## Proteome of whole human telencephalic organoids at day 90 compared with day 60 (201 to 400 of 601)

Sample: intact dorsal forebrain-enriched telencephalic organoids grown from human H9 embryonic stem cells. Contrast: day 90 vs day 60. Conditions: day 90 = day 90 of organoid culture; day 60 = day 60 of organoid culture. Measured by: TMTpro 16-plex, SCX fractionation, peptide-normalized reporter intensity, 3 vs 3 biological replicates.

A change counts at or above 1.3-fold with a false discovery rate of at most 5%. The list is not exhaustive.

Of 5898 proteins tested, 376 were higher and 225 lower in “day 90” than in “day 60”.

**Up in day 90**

| gene name | accession | fold change |
| --- | --- | --- |
| CHN2 | P52757 | 1.6× |
| ADRA2A | P08913 | 1.6× |
| SFXN3 | Q9BWM7 | 1.6× |
| XKR4 | Q5GH76 | 1.6× |
| ITM2C | Q9NQX7 | 1.6× |
| CACNA2D1 | P54289 | 1.6× |
| STXBP5 | Q5T5C0 | 1.6× |
| ATP2B1 | P20020 | 1.6× |
| PSD3 | Q9NYI0 | 1.6× |
| ATP1B2 | P14415 | 1.6× |
| GFAP | P14136 | 1.6× |
| ATP6V1G2 | O95670 | 1.6× |
| PALM2AKAP2 | Q9Y2D5 | 1.6× |
| SH3GL3 | Q99963 | 1.6× |
| NCK2 | O43639 | 1.6× |
| HEPACAM | Q14CZ8 | 1.6× |
| DNAJC6 | O75061 | 1.6× |
| STX1B | P61266 | 1.6× |
| RALGPS1 | Q5JS13 | 1.6× |
| MPZL1 | O95297 | 1.6× |
| GAP43 | P17677 | 1.6× |
| NCAM1 | P13591 | 1.6× |
| PITPNC1 | Q9UKF7 | 1.6× |
| PLPPR1 | Q8TBJ4 | 1.6× |
| SEMA3F | Q13275 | 1.6× |
| GAS1 | P54826 | 1.6× |
| MARK1 | Q9P0L2 | 1.6× |
| ATP1A3 | P13637 | 1.6× |
| OSBPL6 | Q9BZF3 | 1.6× |
| ALCAM | Q13740 | 1.6× |
| ARRB1 | P49407 | 1.5× |
| TTC9B | Q8N6N2 | 1.5× |
| WDR47 | O94967 | 1.5× |
| COTL1 | Q14019 | 1.5× |
| TNIK | Q9UKE5 | 1.5× |
| FBXO6 | Q9NRD1 | 1.5× |
| PTPRO | Q16827 | 1.5× |
| SLC1A2 | P43004 | 1.5× |
| ATP1A2 | P50993 | 1.5× |
| TGFB2 | P61812 | 1.5× |
| ANK2 | Q01484 | 1.5× |
| GRM3 | Q14832 | 1.5× |
| GNB4 | Q9HAV0 | 1.5× |
| THY1 | P04216 | 1.5× |
| DPYSL3 | Q14195 | 1.5× |
| DNM1 | Q05193 | 1.5× |
| ARHGAP44 | Q17R89 | 1.5× |
| NHSL1 | Q5SYE7 | 1.5× |
| CAMKK2 | Q96RR4 | 1.5× |
| PRICKLE2 | Q7Z3G6 | 1.5× |
| MYO5A | Q9Y4I1 | 1.5× |
| SLC8A2 | Q9UPR5 | 1.5× |
| GRM5 | P41594 | 1.5× |
| REEP1 | Q9H902 | 1.5× |
| RGS17 | Q9UGC6 | 1.5× |
| SH3KBP1 | Q96B97 | 1.5× |
| SLC25A4 | P12235 | 1.5× |
| SLC23A2 | Q9UGH3 | 1.5× |
| HTRA1 | Q92743 | 1.5× |
| PDGFC | Q9NRA1 | 1.5× |
| GLS | O94925 | 1.5× |
| CEND1 | Q8N111 | 1.5× |
| FUCA1 | P04066 | 1.5× |
| PHYHIPL | Q96FC7 | 1.5× |
| CHD5 | Q8TDI0 | 1.5× |
| TRIM2 | Q9C040 | 1.5× |
| RAP1GDS1 | P52306 | 1.5× |
| PALM | O75781 | 1.5× |
| CELSR3 | Q9NYQ7 | 1.5× |
| ATP5IF1 | Q9UII2 | 1.5× |
| MICAL3 | Q7RTP6 | 1.5× |
| DNAJC5 | Q9H3Z4 | 1.5× |
| GFOD1 | Q9NXC2 | 1.5× |
| TPM3 | P06753 | 1.5× |
| ASAH1 | Q13510 | 1.5× |
| ARHGAP23 | Q9P227 | 1.5× |
| USP31 | Q70CQ4 | 1.5× |
| AFAP1 | Q8N556 | 1.5× |
| GNAO1 | P09471 | 1.5× |
| BASP1 | P80723 | 1.5× |
| CYRIA | Q9H0Q0 | 1.5× |
| GNAZ | P19086 | 1.5× |
| TRIM3 | O75382 | 1.5× |
| EEF1A2 | Q05639 | 1.5× |
| PLCB1 | Q9NQ66 | 1.5× |
| ST3GAL6 | Q9Y274 | 1.5× |
| FRMD4A | Q9P2Q2 | 1.5× |
| SNX7 | Q9UNH6 | 1.5× |
| KLHL29 | Q96CT2 | 1.5× |
| HOMER1 | Q86YM7 | 1.5× |
| AGPAT1 | Q99943 | 1.5× |
| APBA1 | Q02410 | 1.5× |
| PIP4P1 | Q86T03 | 1.5× |
| SNAP91 | O60641 | 1.5× |
| AP3B2 | Q13367 | 1.4× |
| STXBP1 | P61764 | 1.4× |
| SLC25A22 | Q9H936 | 1.4× |
| ARL10 | Q8N8L6 | 1.4× |
| PTPRD | P23468 | 1.4× |
| PLEKHO1 | Q53GL0 | 1.4× |

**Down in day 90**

| gene | accession | fold change |
| --- | --- | --- |
| DPF2 | Q92785 | 1.4× |
| ISG15 | P05161 | 1.4× |
| PRC1 | O43663 | 1.4× |
| MSI1 | O43347 | 1.4× |
| HS6ST2 | Q96MM7 | 1.4× |
| LACTB2 | Q53H82 | 1.4× |
| RAD21 | O60216 | 1.4× |
| RBM27 | Q9P2N5 | 1.4× |
| DHFR | P00374 | 1.4× |
| ENY2 | Q9NPA8 | 1.4× |
| INIP | Q9NRY2 | 1.4× |
| ST18 | O60284 | 1.4× |
| CCDC12 | Q8WUD4 | 1.4× |
| AFG2A | Q8NB90 | 1.4× |
| CAPZA1 | P52907 | 1.4× |
| ZNF521 | Q96K83 | 1.4× |
| KIF22 | Q14807 | 1.4× |
| CIT | O14578 | 1.4× |
| RYBP | Q8N488 | 1.4× |
| LRRN1 | Q6UXK5 | 1.4× |
| STON1 | Q9Y6Q2 | 1.4× |
| GLI3 | P10071 | 1.4× |
| MGME1 | Q9BQP7 | 1.4× |
| PDLIM7 | Q9NR12 | 1.4× |
| MCM7 | P33993 | 1.4× |
| PSME2 | Q9UL46 | 1.4× |
| POLE3 | Q9NRF9 | 1.4× |
| CUSTOS | Q96C57 | 1.4× |
| STAG2 | Q8N3U4 | 1.4× |
| POLD3 | Q15054 | 1.4× |
| CWF19L2 | Q2TBE0 | 1.4× |
| PIN4 | Q9Y237 | 1.4× |
| GJA1 | P17302 | 1.4× |
| TMPO | P42166 | 1.4× |
| ZC3H14 | Q6PJT7 | 1.4× |
| CAPG | P40121 | 1.4× |
| ZEB1 | P37275 | 1.4× |
| MYT1 | Q01538 | 1.4× |
| VCL | P18206 | 1.4× |
| ALDH16A1 | Q8IZ83 | 1.4× |
| ZFAND6 | Q6FIF0 | 1.4× |
| DVL2 | O14641 | 1.4× |
| TBR1 | Q16650 | 1.4× |
| BRD7 | Q9NPI1 | 1.4× |
| CDK12 | Q9NYV4 | 1.4× |
| SPC25 | Q9HBM1 | 1.4× |
| HMBS | P08397 | 1.4× |
| PAX6 | P26367 | 1.4× |
| ABCC4 | O15439 | 1.4× |
| TBC1D1 | Q86TI0 | 1.4× |
| RFXAP | O00287 | 1.4× |
| PARD3 | Q8TEW0 | 1.4× |
| UBN2 | Q6ZU65 | 1.4× |
| NUCKS1 | Q9H1E3 | 1.4× |
| KIF15 | Q9NS87 | 1.4× |
| HELLS | Q9NRZ9 | 1.3× |
| RB1 | P06400 | 1.3× |
| EZH2 | Q15910 | 1.3× |
| SYF2 | O95926 | 1.3× |
| ATG4C | Q96DT6 | 1.3× |
| CHEK2 | O96017 | 1.3× |
| CBX2 | Q14781 | 1.3× |
| PDLIM1 | O00151 | 1.3× |
| NFIA | Q12857 | 1.3× |
| RRP15 | Q9Y3B9 | 1.3× |
| DCXR | Q7Z4W1 | 1.3× |
| RIF1 | Q5UIP0 | 1.3× |
| SREK1 | Q8WXA9 | 1.3× |
| NCAPG | Q9BPX3 | 1.3× |
| BAZ2B | Q9UIF8 | 1.3× |
| PYGO1 | Q9Y3Y4 | 1.3× |
| TJP1 | Q07157 | 1.3× |
| GXYLT1 | Q4G148 | 1.3× |
| GTF2F2 | P13984 | 1.3× |
| SPC24 | Q8NBT2 | 1.3× |
| PSPH | P78330 | 1.3× |
| SYNE2 | Q8WXH0 | 1.3× |
| SSRP1 | Q08945 | 1.3× |
| TOR1AIP2 | Q8NFQ8 | 1.3× |
| TXNDC5 | Q8NBS9 | 1.3× |
| TJAP1 | Q5JTD0 | 1.3× |
| CBX5 | P45973 | 1.3× |
| NUMA1 | Q14980 | 1.3× |
| STAT5B | P51692 | 1.3× |
| POLA1 | P09884 | 1.3× |
| AURKB | Q96GD4 | 1.3× |
| DXO | O77932 | 1.3× |
| RRM2 | P31350 | 1.3× |
| TCF12 | Q99081 | 1.3× |
| HMGB1 | P09429 | 1.3× |
| IQGAP1 | P46940 | 1.3× |
| THSD4 | Q6ZMP0 | 1.3× |
| GPC6 | Q9Y625 | 1.3× |
| CTNNA1 | P35221 | 1.3× |
| RCC2 | Q9P258 | 1.3× |
| ATXN7L3B | Q96GX2 | 1.3× |
| ISYNA1 | Q9NPH2 | 1.3× |
| ANKHD1 | Q8IWZ3 | 1.3× |
| FLNB | O75369 | 1.3× |
| GATAD2A | Q86YP4 | 1.3× |